# Aedes aegypti NADH dehydrogenase, putative (5565541)

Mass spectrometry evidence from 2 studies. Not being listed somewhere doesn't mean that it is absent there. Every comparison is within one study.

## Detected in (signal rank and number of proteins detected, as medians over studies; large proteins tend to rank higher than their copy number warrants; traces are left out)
- larva: no. 370 of 860 (1 study)
- testis (Aedes aegypti with Wolbachia pipientis): no. 730 of 2400 (1 study)

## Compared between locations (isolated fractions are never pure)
- early embryo vs testis [Aedes aegypti]: 4.7× lower (n=3)